# Proteome of mouse embryonic stem cells after 48 hours at 2% versus 20% oxygen

Mouse E14 embryonic stem cells grown without feeders in serum and LIF were cultured for 48 hours at 2% O2 and compared with cells kept at 20% O2 by label-free whole-cell proteomics. Under low oxygen, HIF1α escapes degradation and induces genes for glycolysis, extracellular matrix hydroxylation and other adaptations to reduced oxidative metabolism.

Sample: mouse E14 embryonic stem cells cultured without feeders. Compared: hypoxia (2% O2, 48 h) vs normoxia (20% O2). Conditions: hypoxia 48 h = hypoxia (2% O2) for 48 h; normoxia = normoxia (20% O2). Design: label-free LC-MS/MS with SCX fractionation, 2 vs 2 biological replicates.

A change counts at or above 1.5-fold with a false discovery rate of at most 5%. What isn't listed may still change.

Of 3677 proteins compared, 34 were higher and 9 lower in “hypoxia 48 h” than in “normoxia”.

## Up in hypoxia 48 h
{"symbol": "Pgm1", "description": "Phosphoglucomutase-1", "factor": "4.4x"}
{"symbol": "Anxa2", "description": "Annexin A2", "factor": "3.5x"}
{"symbol": "Ccdc186", "description": "Coiled-coil domain-containing protein 186", "factor": "3.5x"}
{"symbol": "P4ha1", "description": "Prolyl 4-hydroxylase subunit alpha-1", "factor": "3.2x"}
{"symbol": "Pfkp", "description": "ATP-dependent 6-phosphofructokinase, platelet type", "factor": "3x"}
{"symbol": "Aldoc", "description": "Fructose-bisphosphate aldolase C", "factor": "3x"}
{"symbol": "Pfkl", "description": "ATP-dependent 6-phosphofructokinase, liver type", "factor": "2.9x"}
{"symbol": "Upp1", "description": "Uridine phosphorylase 1", "factor": "2.9x"}
{"symbol": "Fam162a", "description": "Protein FAM162A", "factor": "2.8x"}
{"symbol": "Slc7a3", "description": "Cationic amino acid transporter 3", "factor": "2.6x"}
{"symbol": "Ak4", "description": "Adenylate kinase 4, mitochondrial", "factor": "2.6x"}
{"symbol": "Tpi1", "description": "Triosephosphate isomerase", "factor": "2.5x"}
{"symbol": "Zfp459", "description": "Zinc finger protein 459", "factor": "2.3x"}
{"symbol": "Kdm4a", "description": "Lysine-specific demethylase 4A", "factor": "2.2x"}
{"symbol": "Ldha", "description": "L-lactate dehydrogenase A chain", "factor": "2.2x"}
{"symbol": "Plod2", "description": "Procollagen-lysine,2-oxoglutarate 5-dioxygenase 2", "factor": "2x"}
{"symbol": "Pgk1", "description": "Phosphoglycerate kinase 1", "factor": "2x"}
{"symbol": "Kdm4c", "description": "Lysine-specific demethylase 4C", "factor": "1.9x"}
{"symbol": "Elp2", "description": "Elongator complex protein 2", "factor": "1.9x"}
{"symbol": "Gbp2", "description": "Guanylate-binding protein 2", "factor": "1.9x"}
{"symbol": "Ero1a", "description": "ERO1-like protein alpha", "factor": "1.9x"}
{"symbol": "Bsg", "description": "Basigin", "factor": "1.9x"}
{"symbol": "Ube2g1", "description": "Ubiquitin-conjugating enzyme E2 G1", "factor": "1.8x"}
{"symbol": "Znf428", "description": "Zinc finger protein 428", "factor": "1.8x"}
{"symbol": "Aldoa", "description": "Fructose-bisphosphate aldolase A", "factor": "1.8x"}
{"symbol": "Eif4ebp1", "description": "Eukaryotic translation initiation factor 4E-binding protein 1", "factor": "1.7x"}
{"symbol": "Rrp1", "description": "Ribosomal RNA processing protein 1 homolog A", "factor": "1.7x"}
{"symbol": "Galk1", "description": "Galactokinase", "factor": "1.7x"}
{"symbol": "Pole", "description": "DNA polymerase epsilon catalytic subunit A", "factor": "1.6x"}
{"symbol": "Sars1", "description": "Serine--tRNA ligase, cytoplasmic", "factor": "1.6x"}
{"symbol": "Acp6", "description": "Lysophosphatidic acid phosphatase type 6", "factor": "1.6x"}
{"symbol": "Mak16", "description": "Protein MAK16 homolog", "factor": "1.6x"}
{"symbol": "Magoh/Magohb", "description": "Protein mago nashi homolog", "factor": "1.6x"}
{"symbol": "Gpi", "description": "Glucose-6-phosphate isomerase", "factor": "1.5x"}

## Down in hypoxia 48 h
{"gene": "Odc1", "protein": "Ornithine decarboxylase", "factor": "3.4x"}
{"gene": "Cycs", "protein": "Cytochrome c, somatic", "factor": "2.4x"}
{"gene": "Pygb", "protein": "Glycogen phosphorylase, brain form", "factor": "2.2x"}
{"gene": "Gdf3", "protein": "Growth/differentiation factor 3", "factor": "2x"}
{"gene": "Grk2", "protein": "Beta-adrenergic receptor kinase 1", "factor": "2x"}
{"gene": "Morf4l2", "protein": "Mortality factor 4-like protein 2", "factor": "1.8x"}
{"gene": "Ube2c", "protein": "Ubiquitin-conjugating enzyme E2 C", "factor": "1.5x"}
{"gene": "Lasp1", "protein": "LIM and SH3 domain protein 1", "factor": "1.5x"}
{"gene": "Mrfap1", "protein": "MORF4 family-associated protein 1", "factor": "1.5x"}

Increases are dominated by glycolytic enzymes (Pgm1, Pfkp, Pfkl, Aldoa, Aldoc, Tpi1, Pgk1, Ldha) and well-known hypoxia-inducible proteins such as Ak4, Fam162a, P4ha1, Plod2, Ero1a, Bsg and the histone demethylases Kdm4a and Kdm4c. The translation repressor Eif4ebp1 also rises, fitting reduced protein synthesis under low oxygen. Among the decreases are ornithine decarboxylase, cytochrome c and the pluripotency-associated factor Gdf3.